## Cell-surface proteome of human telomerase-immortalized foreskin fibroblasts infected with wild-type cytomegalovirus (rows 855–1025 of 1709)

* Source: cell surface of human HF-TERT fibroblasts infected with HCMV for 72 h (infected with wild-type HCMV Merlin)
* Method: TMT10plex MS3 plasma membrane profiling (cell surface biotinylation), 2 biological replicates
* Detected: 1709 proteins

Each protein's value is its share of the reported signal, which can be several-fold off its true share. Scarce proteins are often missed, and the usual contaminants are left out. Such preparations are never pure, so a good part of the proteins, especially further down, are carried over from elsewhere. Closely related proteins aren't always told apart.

gene	name	matched_species	abundance (%)	known_location
KDELR2	ER lumen protein-retaining receptor 2	Homo sapiens	0.015	endoplasmic reticulum and Golgi
HLA-E	HLA class I histocompatibility antigen, alpha chain E	Homo sapiens	0.014	cell membrane and Golgi
ARGLU1	Arginine and glutamate-rich protein 1	Homo sapiens	0.014	nucleus and chromosome
TPM4	Tropomyosin alpha-4 chain	Homo sapiens	0.014	cytoplasm and cytoskeleton
PBXIP1	Pre-B-cell leukemia transcription factor-interacting protein 1	Homo sapiens	0.014	cytoplasm and cytoskeleton
FAM234B	Protein FAM234B	Homo sapiens	0.014	membrane and Golgi
SRP72	Signal recognition particle subunit SRP72	Homo sapiens	0.014	cytoplasm and endoplasmic reticulum
NIBAN2	Protein Niban 2	Homo sapiens	0.014	cytoplasm and cytosol
CAST	Calpastatin	Homo sapiens	0.014	
WDR1	WD repeat-containing protein 1	Homo sapiens	0.014	cytoplasm and cytoskeleton
AZGP1	Zinc-alpha-2-glycoprotein	Homo sapiens	0.014	secreted
DARS1	Aspartate--tRNA ligase, cytoplasmic	Homo sapiens	0.014	cytoplasm and cytosol
TUBB6	Tubulin beta-6 chain	Homo sapiens	0.014	cytoplasm and cytoskeleton
RPL7A	Large ribosomal subunit protein eL8	Homo sapiens	0.014	cytoplasm
SYPL1	Synaptophysin-like protein 1	Homo sapiens	0.014	cytoplasmic vesicle membrane and melanosome
PITRM1	Presequence protease, mitochondrial	Homo sapiens	0.014	mitochondrion
PTPRF	Receptor-type tyrosine-protein phosphatase F	Homo sapiens	0.014	membrane
CARS1	Cysteine--tRNA ligase, cytoplasmic	Homo sapiens	0.014	cytoplasm
UL8	Membrane glycoprotein UL8	Human cytomegalovirus	0.014	
UL16	Protein UL16	Human cytomegalovirus	0.014	host membrane
PTBP1	Polypyrimidine tract-binding protein 1	Homo sapiens	0.014	nucleus
ECM1	Extracellular matrix protein 1	Homo sapiens	0.014	secreted and extracellular space
US14	Membrane protein US14	Human cytomegalovirus	0.014	host membrane
CAPRIN1	Caprin-1	Homo sapiens	0.014	cytoplasm and cytoplasmic ribonucleoprotein granule
NRCAM	Neuronal cell adhesion molecule	Homo sapiens	0.014	cell membrane and cell projection
NIBAN1	Protein Niban 1	Homo sapiens	0.014	cytoplasm and membrane
UL5	Protein UL5	Human cytomegalovirus	0.014	host cytoplasm
TSPAN9	Tetraspanin-9	Homo sapiens	0.014	membrane
COL5A2	Collagen alpha-2(V) chain	Homo sapiens	0.014	secreted and extracellular space
MGAT5	Alpha-1,6-mannosylglycoprotein 6-beta-N-acetylglucosaminyltransferase A	Homo sapiens	0.014	Golgi and secreted
TFPI2	Tissue factor pathway inhibitor 2	Homo sapiens	0.013	secreted
SCP2	Sterol carrier protein 2	Homo sapiens	0.013	peroxisome and cytoplasm
MYO1B	Unconventional myosin-Ib	Homo sapiens	0.013	
FSTL1	Follistatin-related protein 1	Homo sapiens	0.013	secreted
PLIN3	Perilipin-3	Homo sapiens	0.013	lipid droplet and endosome membrane
CTNND1	Catenin delta-1	Homo sapiens	0.013	cell junction and adherens junction
TBRG4	FAST kinase domain-containing protein 4	Homo sapiens	0.013	mitochondrion
CCT4	T-complex protein 1 subunit delta	Homo sapiens	0.013	cytoplasm and melanosome
NNMT	Nicotinamide N-methyltransferase	Homo sapiens	0.013	cytoplasm
NDRG3	Protein NDRG3	Homo sapiens	0.013	
DNAJC7	DnaJ homolog subfamily C member 7	Homo sapiens	0.013	cytoplasm and nucleus
GPATCH4	G patch domain-containing protein 4	Homo sapiens	0.013	
RO60	RNA-binding protein RO60	Homo sapiens	0.013	cytoplasm
RPS7	Small ribosomal subunit protein eS7	Homo sapiens	0.013	cytoplasm and cytoskeleton
TMEM63B	Mechanosensitive cation channel TMEM63B	Homo sapiens	0.013	cell membrane and endoplasmic reticulum
ORAI1	Calcium release-activated calcium channel protein 1	Homo sapiens	0.013	cell membrane and basolateral cell membrane
UGP2	UTP--glucose-1-phosphate uridylyltransferase	Homo sapiens	0.013	cytoplasm
LYZ	Lysozyme C	Homo sapiens	0.013	secreted
ADAMTS1	A disintegrin and metalloproteinase with thrombospondin motifs 1	Homo sapiens	0.013	secreted and extracellular space
TPR	Nucleoprotein TPR	Homo sapiens	0.013	nucleus and nuclear pore complex
MCM3	DNA replication licensing factor MCM3	Homo sapiens	0.013	nucleus and chromosome
STRAP	Serine-threonine kinase receptor-associated protein	Homo sapiens	0.013	cytoplasm and nucleus
RTN4	Reticulon-4	Homo sapiens	0.013	endoplasmic reticulum and cell membrane
QARS1	Glutamine--tRNA ligase	Homo sapiens	0.013	cytoplasm and cytosol
CTTN	Src substrate cortactin	Homo sapiens	0.013	cytoplasm and cytoskeleton
EFCAB14	EF-hand calcium-binding domain-containing protein 14	Homo sapiens	0.013	
NUP155	Nuclear pore complex protein Nup155	Homo sapiens	0.013	nucleus and nuclear pore complex
LARP7	La-related protein 7	Homo sapiens	0.013	nucleus and nucleoplasm
CPT1A	Carnitine O-palmitoyltransferase 1, liver isoform	Homo sapiens	0.013	mitochondrion
THSD4	Thrombospondin type-1 domain-containing protein 4	Homo sapiens	0.013	secreted and extracellular space
H1-4	Histone H1.4	Homo sapiens	0.013	nucleus and chromosome
HNRNPC	Heterogeneous nuclear ribonucleoproteins C1/C2	Homo sapiens	0.013	nucleus
IL18R1	Interleukin-18 receptor 1	Homo sapiens	0.013	membrane
NPR2	Atrial natriuretic peptide receptor 2	Homo sapiens	0.013	cell membrane
VPS35	Vacuolar protein sorting-associated protein 35	Homo sapiens	0.013	cytoplasm and membrane
DDX6	Probable ATP-dependent RNA helicase DDX6	Homo sapiens	0.013	cytoplasm and p-body
RDX	Radixin	Homo sapiens	0.013	cell membrane and cytoplasm
DYSF	Dysferlin	Homo sapiens	0.013	cell membrane and sarcolemma
PPM1G	Protein phosphatase 1G	Homo sapiens	0.013	cytoplasm and membrane
NUP93	Nuclear pore complex protein Nup93	Homo sapiens	0.013	nucleus and nuclear pore complex
GOLM1	Golgi membrane protein 1	Homo sapiens	0.013	Golgi
RPL14	Large ribosomal subunit protein eL14	Homo sapiens	0.012	cytoplasm
FDPS	Farnesyl pyrophosphate synthase	Homo sapiens	0.012	cytoplasm
C4BPA	C4b-binding protein alpha chain	Homo sapiens	0.012	secreted
NAPA	Alpha-soluble NSF attachment protein	Homo sapiens	0.012	cell membrane
AGRN	Agrin	Homo sapiens	0.012	secreted and extracellular space
PSMC2	26S proteasome regulatory subunit 7	Homo sapiens	0.012	cytoplasm
RNF149	E3 ubiquitin-protein ligase RNF149	Homo sapiens	0.012	membrane
NOTCH2	Neurogenic locus notch homolog protein 2	Homo sapiens	0.012	cell membrane and nucleus
RGMB	Repulsive guidance molecule B	Homo sapiens	0.012	cell membrane and membrane raft
ADRM1	Proteasomal ubiquitin receptor ADRM1	Homo sapiens	0.012	cytoplasm and nucleus
ZC3H15	Zinc finger CCCH domain-containing protein 15	Homo sapiens	0.012	cytoplasm and nucleus
LAMA2	Laminin subunit alpha-2	Homo sapiens	0.012	secreted and extracellular space
GALNT2	Polypeptide N-acetylgalactosaminyltransferase 2	Homo sapiens	0.012	Golgi and secreted
USP47	Ubiquitin carboxyl-terminal hydrolase 47	Homo sapiens	0.012	cytoplasm
SEC62	Translocation protein SEC62	Homo sapiens	0.012	endoplasmic reticulum
EIF5B	Eukaryotic translation initiation factor 5B	Homo sapiens	0.012	cytoplasm
RAP1B	Ras-related protein Rap-1b	Homo sapiens	0.012	cell membrane and cytoplasm
RPLP0	Large ribosomal subunit protein uL10	Homo sapiens	0.012	nucleus and cytoplasm
LRRFIP1	Leucine-rich repeat flightless-interacting protein 1	Homo sapiens	0.012	nucleus and cytoplasm
SEC31A	Protein transport protein Sec31A	Homo sapiens	0.012	cytoplasm and cytoplasmic vesicle
TNPO3	Transportin-3	Homo sapiens	0.012	nucleus and cytoplasm
CDK12	Cyclin-dependent kinase 12	Homo sapiens	0.012	nucleus
RSRC2	Arginine/serine-rich coiled-coil protein 2	Homo sapiens	0.012	
MYOM3	Myomesin-3	Homo sapiens	0.012	cytoplasm and myofibril
ATP6V1A	V-type proton ATPase catalytic subunit A	Homo sapiens	0.012	cytoplasm and cytosol
THBS2	Thrombospondin-2	Homo sapiens	0.012	
NBAS	NBAS subunit of NRZ tethering complex	Homo sapiens	0.012	cytoplasm and endoplasmic reticulum
SLC35F6	Solute carrier family 35 member F6	Homo sapiens	0.012	mitochondrion and lysosome
ILF3	Interleukin enhancer-binding factor 3	Homo sapiens	0.012	nucleus and nucleolus
H1-0	Histone H1.0	Homo sapiens	0.012	nucleus and chromosome
ESYT1	Extended synaptotagmin-1	Homo sapiens	0.012	endoplasmic reticulum and cell membrane
LGALS7	Galectin-7	Homo sapiens	0.012	cytoplasm and nucleus
PTPRM	Receptor-type tyrosine-protein phosphatase mu	Homo sapiens	0.012	cell membrane
CTSD	Cathepsin D	Homo sapiens	0.012	lysosome and melanosome
ATP11B	Phospholipid-transporting ATPase IF	Homo sapiens	0.012	recycling endosome membrane and early endosome
RPL35	Large ribosomal subunit protein uL29	Homo sapiens	0.012	cytoplasm
IKBIP	Inhibitor of nuclear factor kappa-B kinase-interacting protein	Homo sapiens	0.012	endoplasmic reticulum
EVI5	Ecotropic viral integration site 5 protein homolog	Homo sapiens	0.011	nucleus and cytoplasm
JAG2	Protein jagged-2	Homo sapiens	0.011	membrane
PDLIM7	PDZ and LIM domain protein 7	Homo sapiens	0.011	cytoplasm and cytoskeleton
CRTAP	Cartilage-associated protein	Homo sapiens	0.011	secreted and extracellular space
SULF2	Extracellular sulfatase Sulf-2	Homo sapiens	0.011	endoplasmic reticulum and Golgi
CAP1	Adenylyl cyclase-associated protein 1	Homo sapiens	0.011	cell membrane
SRI	Sorcin	Homo sapiens	0.011	cytoplasm and sarcoplasmic reticulum membrane
CPNE3	Copine-3	Homo sapiens	0.011	nucleus and cytoplasm
ELFN2	Protein phosphatase 1 regulatory subunit 29	Homo sapiens	0.011	membrane
THOC2	THO complex subunit 2	Homo sapiens	0.011	nucleus and cytoplasm
RPL30	Large ribosomal subunit protein eL30	Homo sapiens	0.011	cytoplasm
NSF	Vesicle-fusing ATPase	Homo sapiens	0.011	cytoplasm
RPS4Y1	Small ribosomal subunit protein eS4, Y isoform 1	Homo sapiens	0.011	
PTPRE	Receptor-type tyrosine-protein phosphatase epsilon	Homo sapiens	0.011	cell membrane and cytoplasm
MAGED2	Melanoma-associated antigen D2	Homo sapiens	0.011	
OGT	UDP-N-acetylglucosamine--peptide N-acetylglucosaminyltransferase 110 kDa subunit	Homo sapiens	0.011	nucleus and cytoplasm
NAGPA	N-acetylglucosamine-1-phosphodiester alpha-N-acetylglucosaminidase	Homo sapiens	0.011	Golgi
PUM1	Pumilio homolog 1	Homo sapiens	0.011	cytoplasm and p-body
DHCR7	7-dehydrocholesterol reductase	Homo sapiens	0.011	endoplasmic reticulum
MAP1B	Microtubule-associated protein 1B	Homo sapiens	0.011	cytoplasm and cytoskeleton
TTYH3	Protein tweety homolog 3	Homo sapiens	0.011	cell membrane
SLK	STE20-like serine/threonine-protein kinase	Homo sapiens	0.011	cytoplasm
C4B	Complement C4-B	Homo sapiens	0.011	secreted and synapse
ILK	Scaffold protein ILK	Homo sapiens	0.011	cell junction and focal adhesion
USP14	Ubiquitin carboxyl-terminal hydrolase 14	Homo sapiens	0.011	cytoplasm and cell membrane
PRPF6	Pre-mRNA-processing factor 6	Homo sapiens	0.011	nucleus and nucleoplasm
BTN2A1	Butyrophilin subfamily 2 member A1	Homo sapiens	0.011	membrane
SLC20A2	Sodium-dependent phosphate transporter 2	Homo sapiens	0.011	cell membrane and apical cell membrane
GNAI2	Guanine nucleotide-binding protein G(i) subunit alpha-2	Homo sapiens	0.011	cytoplasm and cytoskeleton
UL35	Tegument protein UL35	Human cytomegalovirus	0.011	virion tegument and host nucleus
APEX1	DNA repair nuclease/redox regulator APEX1	Homo sapiens	0.011	nucleus and nucleolus
VLDLR	Very low-density lipoprotein receptor	Homo sapiens	0.011	cell membrane and membrane
MEGF9	Multiple epidermal growth factor-like domains protein 9	Homo sapiens	0.011	membrane
LMAN1	Protein ERGIC-53	Homo sapiens	0.011	endoplasmic reticulum and Golgi
CERS6	Ceramide synthase 6	Homo sapiens	0.011	endoplasmic reticulum
SFPQ	Splicing factor, proline- and glutamine-rich	Homo sapiens	0.011	nucleus and cytoplasm
RCC2	Protein RCC2	Homo sapiens	0.011	nucleus and nucleolus
gN	Envelope glycoprotein N	Human cytomegalovirus	0.011	virion membrane and host membrane
TNFRSF11B	Tumor necrosis factor receptor superfamily member 11B	Homo sapiens	0.011	secreted
RCN1	Reticulocalbin-1	Homo sapiens	0.011	endoplasmic reticulum
OS9	Protein OS-9	Homo sapiens	0.011	endoplasmic reticulum
CPPED1	Serine/threonine-protein phosphatase CPPED1	Homo sapiens	0.011	cytoplasm
RPL15	Large ribosomal subunit protein eL15	Homo sapiens	0.011	cytoplasm
LRRC8E	Volume-regulated anion channel subunit LRRC8E	Homo sapiens	0.011	cell membrane and endoplasmic reticulum
COPB2	Coatomer subunit beta'	Homo sapiens	0.011	cytoplasm and cytosol
CYBRD1	Plasma membrane ascorbate-dependent reductase CYBRD1	Homo sapiens	0.011	cell membrane and apical cell membrane
H2AJ	Histone H2A.J	Homo sapiens	0.011	nucleus and chromosome
ACIN1	Apoptotic chromatin condensation inducer in the nucleus	Homo sapiens	0.011	nucleus and nucleoplasm
RELL1	RELT-like protein 1	Homo sapiens	0.011	cell membrane
GSTK1	Glutathione S-transferase kappa 1	Homo sapiens	0.011	peroxisome
SRRT	Serrate RNA effector molecule homolog	Homo sapiens	0.01	nucleus and nucleoplasm
DDX24	ATP-dependent RNA helicase DDX24	Homo sapiens	0.01	cytoplasm and nucleus
LGALS8	Galectin-8	Homo sapiens	0.01	cytoplasmic vesicle and cytoplasm
RTRAF	RNA transcription, translation and transport factor protein	Homo sapiens	0.01	nucleus and cytoplasm
SAFB	Scaffold attachment factor B1	Homo sapiens	0.01	nucleus
PDIA6	Protein disulfide-isomerase A6	Homo sapiens	0.01	endoplasmic reticulum and cell membrane
NUCB2	Nucleobindin-2	Homo sapiens	0.01	Golgi and membrane
EIF3L	Eukaryotic translation initiation factor 3 subunit L	Homo sapiens	0.01	cytoplasm
SRSF7	Serine/arginine-rich splicing factor 7	Homo sapiens	0.01	nucleus and cytoplasm
PCMT1	Protein-L-isoaspartate(D-aspartate) O-methyltransferase	Homo sapiens	0.01	cytoplasm and cytosol
RPL10A	Large ribosomal subunit protein uL1	Homo sapiens	0.01	cytoplasm
DPYSL3	Dihydropyrimidinase-related protein 3	Homo sapiens	0.01	cytoplasm and cell projection
ABCA7	Phospholipid-transporting ATPase ABCA7	Homo sapiens	0.01	cell membrane and Golgi